== Caenorhabditis elegans adk-1 – Adenosine kinase [Q93934] ==

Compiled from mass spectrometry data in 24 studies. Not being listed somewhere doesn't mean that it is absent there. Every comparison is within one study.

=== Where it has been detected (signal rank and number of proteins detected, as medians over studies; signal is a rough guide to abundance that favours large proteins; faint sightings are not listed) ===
whole animal; #120 of 4700 (4 studies, 56 to 190)
young adult; #170 of 3000 (2 studies, 110 to 230)
whole body; #110 of 1200 (5 studies, 75 to 180)
adult worm; #150 of 2100 (1 study)
whole organism; #220 of 4300 (4 studies, 160 to 240)
gonad; #180 of 2500 (1 study)
whole worm; #160 of 1400 (1 study)
embryo; #180 of 1900 (1 study)
L4 larva; #180 of 1700 (1 study)
intestine; #270 of 2100 (1 study)

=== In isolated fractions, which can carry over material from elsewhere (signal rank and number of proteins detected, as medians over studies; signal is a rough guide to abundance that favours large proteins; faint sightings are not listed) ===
whole-animal lysate, soluble fraction; #98 of 4000 (1 study)
whole-animal lysate, insoluble fraction; #110 of 2700 (1 study)
whole animal, insoluble fraction; #200 of 3900 (1 study)
whole animal, polysomes; #550 of 2900 (1 study)

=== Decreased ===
adult day 10 vs adult day 1 — single whole adult Caenorhabditis elegans worms — 3.7× (n=10)
adult day 5 vs adult day 1 — single whole adult Caenorhabditis elegans worms — 1.6× (n=11)
adult day 10 vs adult day 5 — single whole adult Caenorhabditis elegans worms — 2.4× (n=10)
day 6 vs day 0, wild type — insoluble protein aggregates from Caenorhabditis elegans — 2.4× (n=3)

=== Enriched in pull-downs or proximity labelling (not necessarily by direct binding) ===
anti-Lys48-linked polyubiquitin IP vs anti-FLAG control IP — immunoprecipitates from wild-type Caenorhabditis elegans at day 5 of adulthood — 4.4× (n=3)
GCN-1 pull-down vs N2 control — GFP-Trap pull-downs from Caenorhabditis elegans — 2.4× (n=3)
TurboID::PRG-1 pull-down vs TurboID::PIE-1 3'UTR control — TurboID proximity-labelling pull-downs from adult Caenorhabditis elegans — 3.3× (n=3)